eloca, Elongin-C, Danio rerio

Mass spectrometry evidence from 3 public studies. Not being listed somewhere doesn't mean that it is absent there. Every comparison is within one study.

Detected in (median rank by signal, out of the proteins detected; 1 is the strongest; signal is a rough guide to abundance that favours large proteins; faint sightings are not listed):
liver — #1400 of 5200 (1 study)
embryo — #1800 of 3800 (1 study)
PAC2 cells — #4200 of 6400 (1 study)